# Protein abundance in the whole brain of immunodeficient NSG mice (1 to 194 of 7385)

Brains from NSG mice, which lack adaptive immune cells, were analysed by fast label-free data-independent acquisition. The animals had been treated with vehicle, wild-type L-asparaginase or its low-glutaminase Q59L variant, and were sampled over eight days. All of them are pooled here into one brain inventory. Asparaginase lowers asparagine in the blood; the brain has been studied as a site of its side effects.

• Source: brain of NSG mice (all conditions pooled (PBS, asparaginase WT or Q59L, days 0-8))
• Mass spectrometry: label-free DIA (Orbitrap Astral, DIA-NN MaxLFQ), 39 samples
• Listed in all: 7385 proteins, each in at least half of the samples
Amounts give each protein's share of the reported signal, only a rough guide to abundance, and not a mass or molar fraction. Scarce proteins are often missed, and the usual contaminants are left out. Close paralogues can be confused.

| gene | protein | amount (ppm) |
| --- | --- | --- |
| Tuba4a | Tubulin alpha-4A chain | 13000 |
| Hbb-bs | Beta-globin | 11000 |
| Actb/Actg1 | Actin, cytoplasmic 1 | 11000 |
| Tubb4b | Tubulin beta-4B chain | 11000 |
| Hba | Hemoglobin subunit alpha | 10000 |
| Plp1 | Myelin proteolipid protein | 9200 |
| Gapdh | Glyceraldehyde-3-phosphate dehydrogenase | 9100 |
| Tuba1a | Tubulin alpha-1A chain | 7900 |
| Ckb | Creatine kinase B-type | 7800 |
| Calm1/Calm2/Calm3 | Calmodulin-1 | 7000 |
| Atp5f1b | ATP synthase F(1) complex catalytic subunit beta, mitochondrial | 6700 |
| Slc25a4 | ADP/ATP translocase 1 | 6000 |
| Aldoa | Fructose-bisphosphate aldolase A | 5700 |
| Dpysl2 | Dihydropyrimidinase-related protein 2 | 5700 |
| Syn1 | Synapsin-1 | 5600 |
| Mdh2 | Malate dehydrogenase, mitochondrial | 5500 |
| Atp5f1a | ATP synthase F(1) complex subunit alpha, mitochondrial | 5200 |
| Basp1 | Brain acid soluble protein 1 | 5000 |
| Atp1a2 | Sodium/potassium-transporting ATPase subunit alpha-2 | 4900 |
| Tubb2a | Tubulin beta-2A chain | 4800 |
| H4c1 | Histone H4 | 4800 |
| Atp1a1 | Sodium/potassium-transporting ATPase subunit alpha-1 | 4700 |
| Slc25a5 | ADP/ATP translocase 2 | 4600 |
| Ywhaz | 14-3-3 protein zeta/delta | 4400 |
| Mdh1 | Malate dehydrogenase, cytoplasmic | 4300 |
| Ckmt1 | Creatine kinase U-type, mitochondrial | 4300 |
| Ppia | Peptidyl-prolyl cis-trans isomerase A | 4200 |
| Gnb1 | Guanine nucleotide-binding protein G(I)/G(S)/G(T) subunit beta-1 | 4000 |
| Eno1 | Alpha-enolase | 3900 |
| Pkm | Pyruvate kinase PKM | 3900 |
| Thy1 | Thy-1 membrane glycoprotein | 3900 |
| Cox5b | Cytochrome c oxidase subunit 5B, mitochondrial | 3800 |
| Mbp | Myelin basic protein | 3800 |
| Pgk1 | Phosphoglycerate kinase 1 | 3800 |
| Mtco2 | Cytochrome c oxidase subunit 2 | 3500 |
| Atp1b1 | Sodium/potassium-transporting ATPase subunit beta-1 | 3500 |
| Dnm1 | Dynamin-1 | 3300 |
| Atp1a3 | Sodium/potassium-transporting ATPase subunit alpha-3 | 3300 |
| Cnp | 2',3'-cyclic-nucleotide 3'-phosphodiesterase | 3300 |
| Hspa8 | Heat shock cognate 71 kDa protein | 3200 |
| Atp5mf | ATP synthase F(0) complex subunit f, mitochondrial | 3100 |
| Nme1 | Nucleoside diphosphate kinase A | 3000 |
| Slc25a3 | Solute carrier family 25 member 3 | 2900 |
| Pebp1 | Phosphatidylethanolamine-binding protein 1 | 2800 |
| Hsp90ab1 | Heat shock protein HSP 90-beta | 2800 |
| Ywhae | 14-3-3 protein epsilon | 2800 |
| Ywhag | 14-3-3 protein gamma | 2800 |
| Eno2 | Gamma-enolase | 2700 |
| Stxbp1 | Syntaxin-binding protein 1 | 2700 |
| Prdx5 | Peroxiredoxin-5, mitochondrial | 2700 |
| Nsf | Vesicle-fusing ATPase | 2700 |
| Aldoc | Fructose-bisphosphate aldolase C | 2700 |
| Got2 | Aspartate aminotransferase, mitochondrial | 2700 |
| Cox4i1 | Cytochrome c oxidase subunit 4 isoform 1, mitochondrial | 2600 |
| Eef1a1 | Elongation factor 1-alpha 1 | 2600 |
| Ldhb | L-lactate dehydrogenase B chain | 2600 |
| Cltc | Clathrin heavy chain 1 | 2600 |
| Sncb | Beta-synuclein | 2500 |
| Tubb6 | Tubulin beta-6 chain | 2500 |
| Ina | Alpha-internexin | 2500 |
| Nefl | Neurofilament light polypeptide | 2400 |
| Syngr3 | Synaptogyrin-3 | 2400 |
| Ca2 | Carbonic anhydrase 2 | 2400 |
| Syp | Synaptophysin | 2400 |
| Slc1a2 | Excitatory amino acid transporter 2 | 2300 |
| Syn2 | Synapsin-2 | 2300 |
| Arf5 | ADP-ribosylation factor 5 | 2300 |
| Uchl1 | Ubiquitin carboxyl-terminal hydrolase isozyme L1 | 2300 |
| Hspe1 | 10 kDa heat shock protein, mitochondrial | 2200 |
| Aco2 | Aconitate hydratase, mitochondrial | 2200 |
| Ppp3ca | Protein phosphatase 3 catalytic subunit alpha | 2100 |
| Idh3a | Isocitrate dehydrogenase [NAD] subunit alpha, mitochondrial | 2100 |
| Pgam1 | Phosphoglycerate mutase 1 | 2100 |
| Atp6v1e1 | V-type proton ATPase subunit E 1 | 2000 |
| Mapt | Microtubule-associated protein tau | 2000 |
| Gpi | Glucose-6-phosphate isomerase | 2000 |
| Cs | Citrate synthase, mitochondrial | 2000 |
| Map1a | Microtubule-associated protein 1A | 2000 |
| Tpi1 | Triosephosphate isomerase | 1900 |
| Sptan1 | Spectrin alpha chain, non-erythrocytic 1 | 1900 |
| Tubb5 | Tubulin beta-5 chain | 1900 |
| Ndufa4 | Cytochrome c oxidase subunit NDUFA4 | 1900 |
| Atp5f1c | ATP synthase F(1) complex subunit gamma, mitochondrial | 1900 |
| H1-4 | Histone H1.4 | 1900 |
| H2bc18 | Histone H2B type 2-B | 1900 |
| Hk1 | Hexokinase-1 | 1900 |
| Atp5po | ATP synthase peripheral stalk subunit OSCP, mitochondrial | 1900 |
| Ywhab | 14-3-3 protein beta/alpha | 1900 |
| Mif | Macrophage migration inhibitory factor | 1800 |
| Ap2a1 | AP-2 complex subunit alpha-1 | 1800 |
| Camk2a | Calcium/calmodulin-dependent protein kinase type II subunit alpha | 1800 |
| Gnao1 | Guanine nucleotide-binding protein G(o) subunit alpha | 1800 |
| Pfn2 | Profilin-2 | 1800 |
| Ldha | L-lactate dehydrogenase A chain | 1800 |
| Atp6v1a | V-type proton ATPase catalytic subunit A | 1700 |
| Atp6v1b2 | V-type proton ATPase subunit B, brain isoform | 1700 |
| Sptbn1 | Spectrin beta chain, non-erythrocytic 1 | 1700 |
| Gdi1 | Rab GDP dissociation inhibitor alpha | 1700 |
| Stx1b | Syntaxin-1B | 1700 |
| Pdhb | Pyruvate dehydrogenase E1 component subunit beta, mitochondrial | 1700 |
| Rps27a | Ubiquitin-ribosomal protein eS31 fusion protein | 1700 |
| Uqcrc1 | Cytochrome b-c1 complex subunit 1, mitochondrial | 1700 |
| Nefm | Neurofilament medium polypeptide | 1600 |
| Snap25 | Synaptosomal-associated protein 25 | 1600 |
| Glud1 | Glutamate dehydrogenase 1, mitochondrial | 1600 |
| Marcks | Myristoylated alanine-rich C-kinase substrate | 1600 |
| Got1 | Aspartate aminotransferase, cytoplasmic | 1600 |
| Pdha1 | Pyruvate dehydrogenase E1 component subunit alpha, somatic form, mitochondrial | 1600 |
| Cox7a2 | Cytochrome c oxidase subunit 7A2, mitochondrial | 1600 |
| Gstm1 | Glutathione S-transferase Mu 1 | 1500 |
| Alb | Albumin | 1500 |
| Pfkm | ATP-dependent 6-phosphofructokinase, muscle type | 1500 |
| Tubb3 | Tubulin beta-3 chain | 1500 |
| Fkbp1a | Peptidyl-prolyl cis-trans isomerase FKBP1A | 1500 |
| Prdx2 | Peroxiredoxin-2 | 1500 |
| Glul | Glutamine synthetase | 1500 |
| Ywhah | 14-3-3 protein eta | 1500 |
| Gpm6a | Neuronal membrane glycoprotein M6-a | 1500 |
| Prdx1 | Peroxiredoxin-1 | 1500 |
| Slc1a3 | Excitatory amino acid transporter 1 | 1500 |
| Hspa5 | Endoplasmic reticulum chaperone BiP | 1400 |
| Cfl1 | Cofilin-1 | 1400 |
| Cox5a | Cytochrome c oxidase subunit 5A, mitochondrial | 1400 |
| Syngr1 | Synaptogyrin-1 | 1400 |
| Uqcrc2 | Cytochrome b-c1 complex subunit 2, mitochondrial | 1400 |
| Cplx1 | Complexin-1 | 1400 |
| Nptn | Neuroplastin | 1300 |
| Ppp2r1a | Serine/threonine-protein phosphatase 2A 65 kDa regulatory subunit A alpha isoform | 1300 |
| Atp5f1d | ATP synthase F(1) complex subunit delta, mitochondrial | 1300 |
| Atp6v0a1 | V-type proton ATPase 116 kDa subunit a 1 | 1300 |
| Vdac1 | Non-selective voltage-gated ion channel VDAC1 | 1300 |
| Syt1 | Synaptotagmin-1 | 1300 |
| Atp5pd | ATP synthase peripheral stalk subunit d, mitochondrial | 1300 |
| Slc25a11 | Mitochondrial 2-oxoglutarate/malate carrier protein | 1300 |
| Camk2b | Calcium/calmodulin-dependent protein kinase type II subunit beta | 1300 |
| Atp5me | ATP synthase F(0) complex subunit e, mitochondrial | 1300 |
| Vdac2 | Non-selective voltage-gated ion channel VDAC2 | 1300 |
| Ncam1 | Neural cell adhesion molecule 1 | 1200 |
| Sptbn2 | Spectrin beta chain | 1200 |
| Sod2 | Superoxide dismutase [Mn], mitochondrial | 1200 |
| Dlat | Dihydrolipoyllysine-residue acetyltransferase component of pyruvate dehydrogenase complex, mitochondrial | 1200 |
| Slc25a12 | Electrogenic aspartate/glutamate antiporter SLC25A12, mitochondrial | 1200 |
| Pdia3 | Protein disulfide-isomerase A3 | 1200 |
| Prdx6 | Peroxiredoxin-6 | 1200 |
| Lin7c | Protein lin-7 homolog C | 1200 |
| Cfl2 | Cofilin-2 | 1100 |
| Cox7c | Cytochrome c oxidase subunit 7C, mitochondrial | 1100 |
| Rab3a | Ras-related protein Rab-3A | 1100 |
| Acot7 | Cytosolic acyl coenzyme A thioester hydrolase | 1100 |
| Rab35 | Ras-related protein Rab-35 | 1100 |
| Ndufs3 | NADH dehydrogenase [ubiquinone] iron-sulfur protein 3, mitochondrial | 1100 |
| Hnrnpa3 | Heterogeneous nuclear ribonucleoprotein A3 | 1100 |
| Abat | 4-aminobutyrate aminotransferase, mitochondrial | 1100 |
| Idh3b | Isocitrate dehydrogenase [NAD] subunit, mitochondrial | 1100 |
| Dld | Dihydrolipoyl dehydrogenase, mitochondrial | 1100 |
| Hnrnpa2b1 | Heterogeneous nuclear ribonucleoproteins A2/B1 | 1100 |
| Ran | GTP-binding nuclear protein Ran | 1100 |
| Pygm | Glycogen phosphorylase, muscle form | 1100 |
| Hspd1 | 60 kDa heat shock protein, mitochondrial | 1000 |
| Hsp90aa1 | Heat shock protein HSP 90-alpha | 1000 |
| Vsnl1 | Visinin-like protein 1 | 1000 |
| Rab3c | Ras-related protein Rab-3C | 1000 |
| Ap1b1 | AP-1 complex subunit beta-1 | 1000 |
| Tppp | Tubulin polymerization-promoting protein | 1000 |
| Cycs | Cytochrome c, somatic | 1000 |
| Arpc4 | Actin-related protein 2/3 complex subunit 4 | 990 |
| Kdm2b | Lysine-specific demethylase 2B | 990 |
| Hnrnpk | Heterogeneous nuclear ribonucleoprotein K | 980 |
| Atp5pf | ATP synthase peripheral stalk subunit F6, mitochondrial | 980 |
| Sv2a | Synaptic vesicle glycoprotein 2A | 980 |
| Ndufa9 | NADH dehydrogenase [ubiquinone] 1 alpha subcomplex subunit 9, mitochondrial | 970 |
| Slc25a22 | Mitochondrial glutamate carrier 1 | 970 |
| Rtn4 | Reticulon-4 | 970 |
| Septin11 | Septin-11 | 960 |
| Slc4a4 | Electrogenic sodium bicarbonate cotransporter 1 | 960 |
| Ap2b1 | AP-2 complex subunit beta | 960 |
| Dbi | Acyl-CoA-binding protein | 950 |
| Cntn1 | Contactin-1 | 950 |
| Gfap | Glial fibrillary acidic protein | 950 |
| Ap2m1 | AP-2 complex subunit mu | 950 |
| Ndufv2 | NADH dehydrogenase [ubiquinone] flavoprotein 2, mitochondrial | 940 |
| Stip1 | Stress-induced-phosphoprotein 1 | 920 |
| Sdha | Succinate dehydrogenase [ubiquinone] flavoprotein subunit, mitochondrial | 910 |
| Slc12a5 | Solute carrier family 12 member 5 | 900 |
| Stmn1 | Stathmin | 900 |
| Sucla2 | Succinate--CoA ligase [ADP-forming] subunit beta, mitochondrial | 900 |
| Cadm3 | Cell adhesion molecule 3 | 900 |
| Crmp1 | Dihydropyrimidinase-related protein 1 | 900 |
| Mog | Myelin-oligodendrocyte glycoprotein | 890 |
| Pea15 | Astrocytic phosphoprotein PEA-15 | 890 |
| Tubb4a | Tubulin beta-4A chain | 890 |
| Map6 | Microtubule-associated protein 6 | 880 |
| Tufm | Elongation factor Tu, mitochondrial | 880 |
| Sdhb | Succinate dehydrogenase [ubiquinone] iron-sulfur subunit, mitochondrial | 880 |

Tubulins, the synaptic vesicle protein synapsin-1, BASP1, dynamin-1 and STXBP1 mark neurons. The myelin proteins PLP1, MBP and CNP are also high, as is the glial Na/K-ATPase alpha-2 subunit. Creatine kinase B and its mitochondrial partner CKMT1 support brain energy buffering.